== CELE_Y60A3A.9 (GOLD domain-containing protein) in Caenorhabditis elegans [Q9U1Z4] ==

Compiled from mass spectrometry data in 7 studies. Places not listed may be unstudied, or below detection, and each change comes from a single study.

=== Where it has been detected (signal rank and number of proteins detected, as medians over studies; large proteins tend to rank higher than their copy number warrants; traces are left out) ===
  larva: no. 850 of 3300 (1 study)
  dauer larva: no. 910 of 3100 (1 study)
  whole body: no. 1200 of 5100 (3 studies, 980 to 1300)
  young adult: no. 1500 of 5400 (1 study)
  whole organism: no. 1400 of 4100 (2 studies, 1300 to 1500)